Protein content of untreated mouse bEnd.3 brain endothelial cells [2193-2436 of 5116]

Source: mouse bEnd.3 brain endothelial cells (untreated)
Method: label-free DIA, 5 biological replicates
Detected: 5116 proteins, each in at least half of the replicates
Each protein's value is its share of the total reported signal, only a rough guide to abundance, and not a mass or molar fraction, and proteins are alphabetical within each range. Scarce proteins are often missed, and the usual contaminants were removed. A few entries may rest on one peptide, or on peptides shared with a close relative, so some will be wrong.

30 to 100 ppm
Aaas (Aladin)
Abcf3 (ATP-binding cassette sub-family F member 3)
Abhd12 (Lysophosphatidylserine lipase ABHD12)
Acad8 (Isobutyryl-CoA dehydrogenase, mitochondrial)
Acot13 (Acyl-coenzyme A thioesterase 13)
Acox1 (Peroxisomal acyl-coenzyme A oxidase 1)
Adarb1 (Double-stranded RNA-specific editase 1)
Adi1 (Acireductone dioxygenase)
Akt1 (RAC-alpha serine/threonine-protein kinase)
Ano10 (Anoctamin-10)
Araf (Serine/threonine-protein kinase A-Raf)
Arfgap2 (ADP-ribosylation factor GTPase-activating protein 2)
Arhgap27 (Rho GTPase-activating protein 27)
Arhgap29 (Rho GTPase-activating protein 29)
Arsa (Arylsulfatase A)
Atad1 (Outer mitochondrial transmembrane helix translocase)
Atxn7l3b (Ataxin-7-like protein 3B)
Bckdha (2-oxoisovalerate dehydrogenase subunit alpha, mitochondrial)
Bcl2l13 (Bcl-2-like protein 13)
Bin1 (Myc box-dependent-interacting protein 1)
Brcc3 (Lys-63-specific deubiquitinase BRCC36)
Bud31 (Protein BUD31 homolog)
Camk2g (Calcium/calmodulin-dependent protein kinase type II subunit gamma)
Carm1 (Histone-arginine methyltransferase CARM1)
Cbfb (Core-binding factor subunit beta)
Ccdc124 (Coiled-coil domain-containing protein 124)
Ccz1 (Vacuolar fusion protein CCZ1 homolog)
Cdk9 (Cyclin-dependent kinase 9)
Cds2 (Phosphatidate cytidylyltransferase 2)
Celf1 (CUGBP Elav-like family member 1)
Cfdp1 (Craniofacial development protein 1)
Chp1 (Calcineurin B homologous protein 1)
Chuk (Inhibitor of nuclear factor kappa-B kinase subunit alpha)
Clpx (ATP-dependent clpX-like chaperone, mitochondrial)
Cmtr1 (Cap-specific mRNA (nucleoside-2'-O-)-methyltransferase 1)
Cnot9 (CCR4-NOT transcription complex subunit 9)
Cnpy3 (Protein canopy homolog 3)
Cog5 (Conserved oligomeric Golgi complex subunit 5)
Commd10 (COMM domain-containing protein 10)
Cox7c (Cytochrome c oxidase subunit 7C, mitochondrial)
Cpne2 (Copine-2)
Cpsf1 (Cleavage and polyadenylation specificity factor subunit 1)
Csk (Tyrosine-protein kinase CSK)
Csnk1a1 (Casein kinase I isoform alpha)
Csnk2a2 (Casein kinase II subunit alpha')
Cttnbp2nl (CTTNBP2 N-terminal-like protein)
Cul5 (Cullin-5)
Cux1 (Homeobox protein cut-like 1)
Cyth3 (Cytohesin-3)
Dap3 (Small ribosomal subunit protein mS29)
Dbt (Lipoamide acyltransferase component of branched-chain alpha-keto acid dehydrogenase complex, mitochondrial)
Dcaf8 (DDB1- and CUL4-associated factor 8)
Dhodh (Dihydroorotate dehydrogenase (quinone), mitochondrial)
Dnajb1 (DnaJ homolog subfamily B member 1)
Dst (Dystonin)
Echdc1 (Ethylmalonyl-CoA decarboxylase)
Eci2 (Enoyl-CoA delta isomerase 2)
Eif2d (Eukaryotic translation initiation factor 2D)
Elp6 (Elongator complex protein 6)
Emc1 (ER membrane protein complex subunit 1)
Eml4 (Echinoderm microtubule-associated protein-like 4)
Eny2 (Transcription and mRNA export factor ENY2)
Erap1 (Endoplasmic reticulum aminopeptidase 1)
Exosc6 (Exosome complex component MTR3)
Exosc7 (Exosome complex exonuclease RRP42)
Ezr (Ezrin)
Faf1 (FAS-associated factor 1)
Fam136a (Protein FAM136A)
Fam91a1 (Protein FAM91A1)
Fbxo22 (F-box only protein 22)
Fnta (Protein farnesyltransferase/geranylgeranyltransferase type-1 subunit alpha)
Gipc1 (PDZ domain-containing protein GIPC1)
Gle1 (mRNA export factor GLE1)
Glmn (Glomulin)
Hbs1l (HBS1-like protein)
Hdac1 (Histone deacetylase 1)
Hectd3 (E3 ubiquitin-protein ligase HECTD3)
Herc4 (Probable E3 ubiquitin-protein ligase HERC4)
Hid1 (Protein HID1)
Hspbp1 (Hsp70-binding protein 1)
Htra2 (Serine protease HTRA2, mitochondrial)
Ikbkg (NF-kappa-B essential modulator)
Isca2 (Iron-sulfur cluster assembly 2 homolog, mitochondrial)
Isoc2a (Isochorismatase domain-containing protein 2A)
Itpr3 (Inositol 1,4,5-trisphosphate-gated calcium channel ITPR3)
Kctd12 (BTB/POZ domain-containing protein KCTD12)
Lamb2 (Laminin subunit beta-2)
Lamtor3 (Ragulator complex protein LAMTOR3)
Lmf2 (Lipase maturation factor 2)
Lrrfip1 (Leucine-rich repeat flightless-interacting protein 1)
Lyar (Cell growth-regulating nucleolar protein)
Man2b2 (Epididymis-specific alpha-mannosidase)
Map2k4 (Dual specificity mitogen-activated protein kinase kinase 4)
Mapk12 (Mitogen-activated protein kinase 12)
Mapkapk2 (MAP kinase-activated protein kinase 2)
Mbnl2 (Muscleblind-like protein 2)
Mccc2 (Methylcrotonoyl-CoA carboxylase beta chain, mitochondrial)
Me2 (NAD-dependent malic enzyme, mitochondrial)
Metap1 (Methionine aminopeptidase 1)
Mettl18 (Histidine protein methyltransferase 1 homolog)
Mff (Mitochondrial fission factor)
Mfge8 (Lactadherin)
Mgst1 (Microsomal glutathione S-transferase 1)
Micall2 (MICAL-like protein 2)
Mospd2 (Motile sperm domain-containing protein 2)
Mpc2 (Mitochondrial pyruvate carrier 2)
Mrpl16 (Large ribosomal subunit protein uL16m)
Mrpl19 (Large ribosomal subunit protein bL19m)
Mrpl37 (Large ribosomal subunit protein mL37)
Mrpl38 (Large ribosomal subunit protein mL38)
Mrpl39 (Large ribosomal subunit protein mL39)
Mrpl4 (Large ribosomal subunit protein uL4m)
Mrpl9 (Large ribosomal subunit protein bL9m)
Mrps23 (Small ribosomal subunit protein mS23)
Mrps5 (Small ribosomal subunit protein uS5m)
Mrps7 (Small ribosomal subunit protein uS7m)
Mta1 (Metastasis-associated protein MTA1)
Mtx2 (Metaxin-2)
Myo5a (Unconventional myosin-Va)
Naa20 (N-alpha-acetyltransferase 20)
Ncaph (Condensin complex subunit 2)
Nde1 (Nuclear distribution protein nudE homolog 1)
Ndufb4 (NADH dehydrogenase [ubiquinone] 1 beta subcomplex subunit 4)
Ndufs5 (NADH dehydrogenase [ubiquinone] iron-sulfur protein 5)
Ndufs7 (NADH dehydrogenase [ubiquinone] iron-sulfur protein 7, mitochondrial)
Ndufs8 (NADH dehydrogenase [ubiquinone] iron-sulfur protein 8, mitochondrial)
Nek7 (Serine/threonine-protein kinase Nek7)
Nfkb1 (Nuclear factor NF-kappa-B p105 subunit)
Nmi (N-myc-interactor)
Nop2 (28S rRNA (cytosine-C(5))-methyltransferase)
Notch4 (Neurogenic locus notch homolog protein 4)
Npr1 (Atrial natriuretic peptide receptor 1)
Nsdhl (Sterol-4-alpha-carboxylate 3-dehydrogenase, decarboxylating)
Ntpcr (Cancer-related nucleoside-triphosphatase homolog)
Nudcd3 (NudC domain-containing protein 3)
Nup35 (Nucleoporin NUP35)
Nup85 (Nuclear pore complex protein Nup85)
Nup88 (Nuclear pore complex protein Nup88)
Oas1a (2'-5'-oligoadenylate synthase 1A)
Ociad2 (OCIA domain-containing protein 2)
Opa1 (Dynamin-like GTPase OPA1, mitochondrial)
Oxa1l (Mitochondrial inner membrane protein OXA1L)
Pald1 (Paladin)
Parp10 (Protein mono-ADP-ribosyltransferase PARP10)
Pcbd2 (Pterin-4-alpha-carbinolamine dehydratase 2)
Pccb (Propionyl-CoA carboxylase beta chain, mitochondrial)
Pdhx (Pyruvate dehydrogenase protein X component, mitochondrial)
Pfn2 (Profilin-2)
Pgs1 (CDP-diacylglycerol--glycerol-3-phosphate 3-phosphatidyltransferase, mitochondrial)
Phlda3 (Pleckstrin homology-like domain family A member 3)
Pip4k2c (Phosphatidylinositol 5-phosphate 4-kinase type-2 gamma)
Pla2g4a (Cytosolic phospholipase A2)
Plcd1 (1-phosphatidylinositol 4,5-bisphosphate phosphodiesterase delta-1)
Plch1 (1-phosphatidylinositol 4,5-bisphosphate phosphodiesterase eta-1)
Pld3 (5'-3' exonuclease PLD3)
Poldip3 (Polymerase delta-interacting protein 3)
Ppp1r9b (Neurabin-2)
Ppp2r1b (Serine/threonine-protein phosphatase 2A 65 kDa regulatory subunit A beta isoform)
Ppp2r5c (Serine/threonine-protein phosphatase 2A 56 kDa regulatory subunit gamma isoform)
Ppp4r1 (Serine/threonine-protein phosphatase 4 regulatory subunit 1)
Prkd2 (Serine/threonine-protein kinase D2)
Prmt3 (Protein arginine N-methyltransferase 3)
Prrc2c (Protein PRRC2C)
Ptprm (Receptor-type tyrosine-protein phosphatase mu)
Pura (Transcriptional activator protein Pur-alpha)
Pus7 (Pseudouridylate synthase 7 homolog)
Q8WUR0 (Protein C19orf12 homolog)
Qtrt2 (Queuine tRNA-ribosyltransferase accessory subunit 2)
Rab3gap1 (Rab3 GTPase-activating protein catalytic subunit)
Rbm17 (Splicing factor 45)
Rbpms (RNA-binding protein with multiple splicing)
Rcc1 (Regulator of chromosome condensation)
Rfc1 (Replication factor C subunit 1)
Rfc2 (Replication factor C subunit 2)
Rmdn3 (Regulator of microtubule dynamics protein 3)
RO60 (RNA-binding protein Ro60)
Romo1 (Reactive oxygen species modulator 1)
Rptor (Regulatory-associated protein of mTOR)
Rraga (Ras-related GTP-binding protein A)
Rsl1d1 (Ribosomal L1 domain-containing protein 1)
Rwdd1 (RWD domain-containing protein 1)
Samd9l (Sterile alpha motif domain-containing protein 9-like)
Sart1 (U4/U6.U5 tri-snRNP-associated protein 1)
Sccpdh (Saccharopine dehydrogenase-like oxidoreductase)
Setd7 (Histone-lysine N-methyltransferase SETD7)
Sh3pxd2a (SH3 and PX domain-containing protein 2A)
Sigirr (Single Ig IL-1-related receptor)
Slc15a4 (Solute carrier family 15 member 4)
Slc25a22 (Mitochondrial glutamate carrier 1)
Slc66a3 (Solute carrier family 66 member 3)
Sltm (SAFB-like transcription modulator)
Smad2 (Mothers against decapentaplegic homolog 2)
Smarcd2 (SWI/SNF-related matrix-associated actin-dependent regulator of chromatin subfamily D member 2)
Smc1a (Structural maintenance of chromosomes protein 1A)
Sptlc1 (Serine palmitoyltransferase 1)
Srgap1 (SLIT-ROBO Rho GTPase-activating protein 1)
Srrm1 (Serine/arginine repetitive matrix protein 1)
Stim1 (Stromal interaction molecule 1)
Stk10 (Serine/threonine-protein kinase 10)
Strn (Striatin)
Surf1 (Surfeit locus protein 1)
Tamalin (General receptor for phosphoinositides 1-associated scaffold protein)
Tap1 (Antigen peptide transporter 1)
Tars2 (Threonine--tRNA ligase, mitochondrial)
Tbc1d1 (TBC1 domain family member 1)
Tbcc (Tubulin-specific chaperone C)
Tex10 (Testis-expressed protein 10)
Tfam (Transcription factor A, mitochondrial)
Tfdp1 (Transcription factor Dp-1)
Tk1 (Thymidine kinase, cytosolic)
Tkfc (Triokinase/FMN cyclase)
Tmem115 (Transmembrane protein 115)
Tmem165 (Putative divalent cation/proton antiporter TMEM165)
Tmem87a (Transmembrane protein 87A)
Tmx4 (Thioredoxin-related transmembrane protein 4)
Tnpo3 (Transportin-3)
Tor1b (Torsin-1B)
Tprkb (EKC/KEOPS complex subunit Tprkb)
Trappc1 (Trafficking protein particle complex subunit 1)
Trappc3 (Trafficking protein particle complex subunit 3)
Trappc4 (Trafficking protein particle complex subunit 4)
Trim16 (Tripartite motif-containing protein 16)
Tsen34 (tRNA-splicing endonuclease subunit Sen34)
Tsr1 (Pre-rRNA-processing protein TSR1 homolog)
Txn2 (Thioredoxin, mitochondrial)
Txndc9 (Thioredoxin domain-containing protein 9)
Ube2r2 (Ubiquitin-conjugating enzyme E2 R2)
Ube3c (Ubiquitin-protein ligase E3C)
Ube4b (Ubiquitin conjugation factor E4 B)
Ubr3 (E3 ubiquitin-protein ligase UBR3)
Ubr4 (E3 ubiquitin-protein ligase UBR4)
Ubxn7 (UBX domain-containing protein 7)
Uchl1 (Ubiquitin carboxyl-terminal hydrolase isozyme L1)
Ugt1a7 (UDP-glucuronosyltransferase 1A7)
Usp10 (Ubiquitin carboxyl-terminal hydrolase 10)
Vps16 (Vacuolar protein sorting-associated protein 16 homolog)
Vps35l (VPS35 endosomal protein-sorting factor-like)
Vps51 (Vacuolar protein sorting-associated protein 51 homolog)
Washc5 (WASH complex subunit 5)
Wbp2 (WW domain-binding protein 2)
Zc3h15 (Zinc finger CCCH domain-containing protein 15)
Zfr (Zinc finger RNA-binding protein)
Zpr1 (Zinc finger protein ZPR1)
Zw10 (Centromere/kinetochore protein zw10 homolog)